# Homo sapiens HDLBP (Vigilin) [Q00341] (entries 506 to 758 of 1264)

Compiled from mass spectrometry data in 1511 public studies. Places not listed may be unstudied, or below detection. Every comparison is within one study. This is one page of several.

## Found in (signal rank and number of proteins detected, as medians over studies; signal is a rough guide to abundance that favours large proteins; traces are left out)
- cardiac organoids	rank 780 of 5200 (2 studies, 180 to 1400)
- kidney organoids	rank 670 of 3800 (2 studies, 630 to 700)
- HD-MB03 cells	rank 710 of 4300 (2 studies, 480 to 940)
- kidney cortex	rank 600 of 3100 (3 studies, 370 to 1200)
- glioblastoma cells	rank 760 of 5000 (6 studies, 110 to 1500)
- thyroid gland	rank 680 of 4000 (3 studies, 400 to 930)
- 22Rv1 cells	rank 770 of 5100 (9 studies, middle half 480 to 1000)
- H1975 cells	rank 600 of 3000 (1 study)
- SW480 cells	rank 880 of 6500 (9 studies, middle half 500 to 950)
- OMM2.3 cells	rank 630 of 3300 (1 study)
- paraganglioma	rank 640 of 3500 (1 study)
- DU145 cells	rank 860 of 6200 (2 studies, 710 to 1000)
- skin organoid epidermis	rank 920 of 7100 (1 study)
- sonicate fluid	rank 580 of 2700 (1 study)
- ME-1 cells	rank 840 of 5800 (1 study)
- distal colon	rank 440 of 1600 (1 study)
- NUGC-4 cells	rank 530 of 2300 (1 study)
- C1R cells	rank 520 of 2200 (1 study)
- Merkel cell carcinoma xenograft tumor (Homo sapiens with Mus musculus)	rank 1200 of 11000 (1 study)
- iPSC-derived neurons	rank 920 of 6800 (6 studies, 320 to 1700)
- pancreatic β-like cell spheroids	rank 550 of 2400 (1 study)
- colorectal adenoma	rank 810 of 5200 (2 studies, 660 to 970)
- MAST109 cells	rank 1100 of 8700 (1 study)
- pheochromocytoma cells	rank 680 of 3600 (1 study)
- epithelium overlying fibroblastic foci	rank 570 of 2500 (1 study)
- H441 cells	rank 990 of 7600 (3 studies, 580 to 1400)
- NLF cells	rank 680 of 3600 (1 study)
- patient-derived tumoroids	rank 920 of 6600 (1 study)
- ReN-derived astrocytes	rank 550 of 2300 (1 study)
- 2102Ep cells	rank 640 of 3200 (1 study)
- iPSC-derived dopaminergic neurons	rank 1100 of 8800 (1 study)
- epithelial cells	rank 610 of 2900 (1 study)
- HK-2 cells	rank 780 of 4600 (2 studies, 620 to 940)
- BEAS-2B cells	rank 580 of 2500 (3 studies, 520 to 770)
- MO3.13 cells	rank 490 of 1800 (4 studies, 330 to 570)
- pluripotent stem cell-derived neurons	rank 740 of 4100 (1 study)
- colon organoids	rank 670 of 3300 (3 studies, 160 to 840)
- adipocytes	rank 710 of 3700 (2 studies, 270 to 1100)
- C3A cells	rank 680 of 3400 (1 study)
- adrenal medulla	rank 570 of 2400 (1 study)
- neural stem cells	rank 1100 of 8400 (2 studies, 700 to 1400)
- SEM cells	rank 1000 of 8100 (1 study)
- macrophages	rank 700 of 3600 (2 studies, 470 to 930)
- CaOV3 cells	rank 830 of 5000 (1 study)
- NCI-H2030 cells	rank 880 of 5600 (2 studies, 770 to 990)
- esophagus	rank 620 of 2800 (6 studies, 120 to 880)
- BE(2)-C cells	rank 870 of 5400 (2 studies, 430 to 1300)
- spleen	rank 680 of 3200 (1 study)
- LUHMES cells	rank 820 of 4700 (2 studies, 600 to 1000)
- BeWo b30 cells	rank 760 of 4000 (1 study)
- SK-HEP-1 cells	rank 720 of 3600 (1 study)
- HPAF-II cells	rank 630 of 2700 (3 studies, 430 to 940)
- iPSC-derived macrophages	rank 810 of 4500 (4 studies, 490 to 1100)
- pluripotent stem cells	rank 910 of 5600 (1 study)
- HT-29 cells	rank 1000 of 7100 (6 studies, 97 to 1800)
- craniopharyngioma	rank 740 of 3600 (1 study)
- neuroblastoma cells	rank 640 of 2700 (2 studies, 430 to 850)
- OVCAR-3 cells	rank 1100 of 7300 (3 studies, 790 to 1300)
- dermis	rank 620 of 2500 (2 studies, 610 to 620)
- MV4-11 cells	rank 980 of 6300 (6 studies, 530 to 2400)
- neural progenitor cells	rank 780 of 4000 (6 studies, 230 to 1500)
- skin-derived mast cells	rank 790 of 4100 (1 study)
- HCC38 cells	rank 390 of 960 (1 study)
- A431 cells	rank 980 of 6200 (4 studies, 310 to 1200)
- HEK293 Flp-In cells	rank 1100 of 8400 (1 study)
- WaGa cells (Homo sapiens with Merkel cell polyomavirus)	rank 810 of 4200 (1 study)
- SF188 cells	rank 660 of 2800 (1 study)
- MCF10A cells	rank 740 of 3400 (11 studies, middle half 480 to 880)
- SK-N-BE(2)-C cells	rank 870 of 4700 (1 study)
- small airway	rank 650 of 2600 (1 study)
- MOLM-13 cells	rank 890 of 4800 (4 studies, 640 to 1100)
- prostate tumor xenograft	rank 500 of 1500 (1 study)
- primary hepatocytes	rank 900 of 4900 (3 studies, 850 to 920)
- proximal colon	rank 510 of 1600 (1 study)
- monocyte-derived macrophages	rank 850 of 4300 (9 studies, middle half 530 to 1400)
- NCI-H292 cells	rank 590 of 2000 (1 study)
- testis	rank 810 of 3900 (2 studies, 240 to 1400)
- liver metastasis	rank 1100 of 7000 (1 study)
- HMEC-1 cells	rank 760 of 3300 (1 study)
- UMRC-2 cells	rank 650 of 2400 (1 study)
- hepatocyte spheroids	rank 750 of 3200 (3 studies, 490 to 800)
- tumor-associated macrophages	rank 900 of 4700 (2 studies, 160 to 1600)
- glioma stem cells	rank 1100 of 7000 (3 studies, 660 to 1800)
- bile duct	rank 900 of 4600 (1 study)
- skin	rank 740 of 3200 (12 studies, middle half 390 to 960)
- skin tumor	rank 1100 of 6500 (1 study)
- medulloblastoma tumor	rank 1200 of 8300 (1 study)
- colon submucosa/wall	rank 730 of 3000 (1 study)
- SK-MEL-2 cells	rank 1100 of 6600 (1 study)
- OCI cells	rank 720 of 2900 (1 study)
- THP-1 cells (Homo sapiens with Mycobacterium marinum)	rank 740 of 3100 (1 study)
- HSC-6 cells	rank 760 of 3200 (1 study)
- PeTa cells	rank 820 of 3700 (1 study)
- differentiated neurons	rank 770 of 3200 (1 study)
- IGROV1 cells	rank 980 of 5200 (1 study)
- ES-2 cells	rank 950 of 4800 (1 study)
- right atrium	rank 990 of 5200 (2 studies, 660 to 1300)
- duodenum	rank 470 of 1200 (1 study)
- CuFi-5 cells	rank 840 of 3700 (1 study)
- Burkitt lymphoma tumor	rank 960 of 4900 (1 study)
- glioblastoma tumor	rank 770 of 3100 (1 study)
- peripheral blood leukemia cells	rank 1000 of 5600 (3 studies, 990 to 1100)
- epidermis of skin equivalent	rank 840 of 3700 (1 study)
- Ramos cells	rank 940 of 4500 (5 studies, 770 to 1600)
- 143B cells	rank 950 of 4500 (1 study)
- microglia	rank 1200 of 7200 (1 study)
- intestinal organoid monolayers (Homo sapiens with microbial community)	rank 1100 of 6300 (1 study)
- diffuse intrinsic pontine glioma cells	rank 820 of 3300 (1 study)
- MKN45 cells	rank 710 of 2400 (1 study)
- vertebra bone marrow	rank 1100 of 5400 (1 study)
- PANC-1 and stellate cell co-culture	rank 680 of 2200 (1 study)
- LNCaP-abl cells	rank 620 of 1900 (1 study)
- iPSC-derived skeletal muscle cells	rank 500 of 1200 (1 study)
- premotor cortex	rank 890 of 3700 (1 study)
- low-density neutrophils	rank 840 of 3200 (1 study)
- lung adenocarcinoma cells	rank 1200 of 7100 (2 studies, 950 to 1500)
- RPMI-8226 cells	rank 1000 of 4900 (3 studies, 270 to 1300)
- RMG-1 cells	rank 750 of 2500 (1 study)
- placenta	rank 680 of 2100 (2 studies, 270 to 1100)
- IMR-32 cells	rank 840 of 3200 (1 study)
- ascending colon	rank 710 of 2300 (1 study)
- LP-1 cells	rank 1400 of 8100 (1 study)
- Huh7 xenograft tumor (Homo sapiens with Mus musculus)	rank 1000 of 4400 (1 study)
- cartilage	rank 380 of 620 (1 study)
- H1688 cells	rank 700 of 2200 (1 study)
- gastric tumor stroma	rank 590 of 1500 (1 study)
- epidermis	rank 720 of 2300 (3 studies, 570 to 1100)
- NBL-S cells	rank 940 of 3900 (1 study)
- metastatic tumor	rank 690 of 2100 (1 study)
- circulating osteoprogenitor cells	rank 810 of 2900 (1 study)
- HEK293T cells (Homo sapiens with Severe acute respiratory syndrome coronavirus 2)	rank 1100 of 5200 (1 study)
- LN-18 cells	rank 720 of 2300 (1 study)
- T-ALL cells	rank 1100 of 4800 (2 studies, 1000 to 1100)
- epidermal keratinocytes	rank 780 of 2600 (2 studies, 450 to 1100)
- vertebra	rank 1200 of 5700 (1 study)
- SUP-T1 cells	rank 850 of 3100 (1 study)
- H460 cells	rank 1100 of 4800 (2 studies, 630 to 1500)
- intervertebral disc (Homo sapiens with Mycobacterium tuberculosis)	rank 570 of 1400 (1 study)
- OCI-AML3 cells	rank 1000 of 4300 (3 studies, 480 to 1800)
- CA1 region of hippocampus	rank 1100 of 5300 (1 study)
- glomerulus	rank 660 of 1800 (4 studies, 420 to 940)
- CCRF-CEM cells	rank 940 of 3600 (1 study)
- K562 cells	rank 1200 of 5900 (23 studies, middle half 890 to 1500)
- tonsil	rank 940 of 3600 (2 studies, 660 to 1200)
- MDA-MB-415 cells	rank 990 of 4000 (1 study)
- C-33 A cells	rank 580 of 1400 (1 study)
- mature scar	rank 590 of 1400 (1 study)
- peripheral blood AML blasts	rank 1200 of 5500 (1 study)
- OPM-2 cells	rank 1400 of 8100 (1 study)
- adrenal gland	rank 1200 of 6300 (3 studies, 1000 to 1700)
- CD34+ bone marrow cells	rank 1000 of 4100 (1 study)
- bronchoalveolar lavage fluid	rank 830 of 2800 (2 studies, 430 to 1200)
- JeKo-1 cells	rank 1200 of 5500 (1 study)
- iPSC-derived midbrain progenitor cells	rank 1300 of 6700 (1 study)
- H1299 cells	rank 1400 of 7300 (3 studies, 50 to 1500)
- outer foreskin	rank 400 of 600 (1 study)
- glomeruli	rank 1000 of 3800 (2 studies, 720 to 1300)
- LOUCY cells	rank 980 of 3600 (1 study)
- A375R cells	rank 1200 of 5600 (1 study)
- T cells	rank 1100 of 4400 (5 studies, 550 to 1600)
- breast	rank 830 of 2600 (5 studies, 190 to 2200)
- OVSAHO cells	rank 1200 of 5000 (1 study)
- Jurkat cells	rank 1200 of 5600 (19 studies, middle half 790 to 1300)
- ileal surface epithelium	rank 530 of 1100 (1 study)
- gastric tumor tissue	rank 640 of 1500 (1 study)
- OMM2.5 cells	rank 960 of 3400 (1 study)
- MKL-1 cells (Homo sapiens with Merkel cell polyomavirus)	rank 1000 of 3900 (1 study)
- MNT-1 cells	rank 1300 of 5800 (2 studies, 620 to 1900)
- thyroid	rank 730 of 1900 (2 studies, 320 to 1100)
- left atrium	rank 1200 of 5300 (1 study)
- iPSC-derived cardiomyocyte differentiation culture	rank 1100 of 4400 (1 study)
- BPH1 cells	rank 670 of 1600 (1 study)
- Huh7 cells (Homo sapiens with Zika virus)	rank 720 of 1800 (1 study)
- H1944 cells	rank 880 of 2700 (1 study)
- bone marrow leukemic blasts	rank 800 of 2200 (1 study)
- maternal-fetal contact region	rank 600 of 1200 (1 study)
- amnion	rank 790 of 2100 (1 study)
- neural stem cell spheroids	rank 890 of 2600 (1 study)
- pelvis	rank 1300 of 5400 (1 study)
- heart left ventricle	rank 1400 of 6800 (2 studies, 710 to 2100)
- iris	rank 920 of 2800 (1 study)
- PEER cells	rank 1000 of 3400 (1 study)
- B cells	rank 1200 of 4900 (2 studies, 940 to 1500)
- blood platelets	rank 1100 of 3700 (2 studies, 1000 to 1100)
- melanoma tumor	rank 920 of 2700 (1 study)
- entorhinal cortex	rank 1200 of 4800 (1 study)
- peripheral blood mononuclear cells	rank 1400 of 6100 (4 studies, 470 to 2400)
- Purkinje cells	rank 1000 of 3400 (1 study)
- alveolar type 2 epithelial cells	rank 910 of 2600 (1 study)
- esophageal epithelium	rank 900 of 2500 (1 study)
- olfactory mucosa	rank 1000 of 3300 (1 study)
- HepaRG cells	rank 840 of 2200 (3 studies, 300 to 930)
- Huh7 cells (Homo sapiens with Dengue virus)	rank 770 of 1800 (1 study)
- mature monocyte-derived dendritic cells (Homo sapiens with human herpesvirus 1)	rank 1100 of 3800 (1 study)
- appendix	rank 820 of 2000 (1 study)
- teratoma	rank 1100 of 3400 (1 study)
- infrarenal aorta	rank 890 of 2300 (1 study)
- stem cell-derived islets	rank 1300 of 4700 (1 study)
- sperm	rank 1300 of 5000 (5 studies, 200 to 2500)
- iPSC-derived microglia	rank 1300 of 4800 (4 studies, 360 to 1600)
- perirhinal cortex	rank 1300 of 4900 (1 study)
- carotid atherosclerotic plaque	rank 1000 of 3000 (2 studies, 670 to 1400)
- ventricular zone	rank 960 of 2600 (1 study)
- telencephalic organoids	rank 1400 of 5900 (1 study)
- endometrium	rank 1200 of 4000 (1 study)
- NP/inner annulus fibrosus	rank 600 of 990 (1 study)
- pelvis bone marrow	rank 1400 of 5500 (1 study)
- rectal cancer	rank 1200 of 4000 (1 study)
- kidney	rank 1100 of 3200 (7 studies, 510 to 1900)
- hippocampal graft (Homo sapiens with Mus musculus)	rank 1700 of 7600 (1 study)
- monocyte-derived dendritic cells	rank 900 of 2100 (1 study)
- brain	rank 1400 of 5100 (3 studies, 920 to 1700)
- Huh7 cells (Homo sapiens with Poliovirus)	rank 830 of 1800 (1 study)
- MOLT-16 cells	rank 1100 of 3400 (1 study)
- SK-MEL-239 cells	rank 1400 of 4700 (1 study)
- leukemic stem/progenitor cells	rank 1800 of 7800 (1 study)
- monocyte-derived mature dendritic cells (Homo sapiens with Human alphaherpesvirus 1)	rank 1200 of 3900 (1 study)
- brain organoids (Homo sapiens with Oropouche virus)	rank 1500 of 5200 (1 study)
- H292 cells	rank 820 of 1700 (1 study)
- gingiva	rank 760 of 1400 (1 study)
- hematopoietic stem cells	rank 1200 of 3500 (1 study)
- monocytes	rank 1100 of 3000 (3 studies, 840 to 1200)
- differentiated SH-SY5Y cells	rank 730 of 1300 (1 study)
- triple-negative breast cancer cells	rank 970 of 2300 (1 study)
- CD4+ T cells	rank 1500 of 5200 (4 studies, 770 to 1900)
- double-positive cells	rank 1500 of 5800 (1 study)
- neurons	rank 1500 of 5800 (1 study)
- hippocampus	rank 1300 of 4200 (3 studies, 800 to 1700)
- mature monocyte-derived dendritic cells (Homo sapiens with human herpesvirus 2)	rank 1300 of 3800 (1 study)
- HSB-2 cells	rank 1200 of 3300 (1 study)
- MEG-01 cells	rank 1700 of 7300 (2 studies, 1400 to 2100)
- HCC1937 cells	rank 1300 of 4100 (1 study)
- activated CD4+ T cells	rank 1200 of 3400 (1 study)
- blood serum	rank 740 of 1300 (1 study)
- skull	rank 1300 of 4200 (2 studies, 1300 to 1400)
- carotid artery	rank 960 of 2200 (1 study)
- left ventricle	rank 1500 of 5000 (5 studies, 1100 to 2400)
- AML blasts	rank 1600 of 5800 (2 studies, 1200 to 2000)
- NIH:OVCAR-3 cells	rank 1500 of 4900 (1 study)
- MDA-MB-436 cells	rank 850 of 1600 (1 study)
- meningioma	rank 850 of 1600 (2 studies, 680 to 1000)
- AML cells	rank 1600 of 5800 (4 studies, 77 to 2000)
- terminal ileum	rank 830 of 1500 (1 study)
- stratum corneum	rank 1300 of 3500 (1 study)
- monocyte-derived mature dendritic cells (Homo sapiens with Human alphaherpesvirus 2)	rank 1300 of 3900 (1 study)
- mature monocyte-derived dendritic cells	rank 1300 of 3800 (1 study)
- iPSC-derived midbrain dopaminergic neurons	rank 1800 of 6800 (2 studies, 700 to 2800)
- tumor interstitial fluid	rank 1000 of 2200 (1 study)
- monocyte-derived mature dendritic cells	rank 1300 of 3900 (1 study)
- patient-derived glioblastoma cells	rank 1400 of 4100 (1 study)
- tear fluid	rank 1200 of 3100 (3 studies, 840 to 2000)
- cortical neurons	rank 1000 of 2200 (1 study)
- jejunal mucosa	rank 1800 of 6400 (1 study)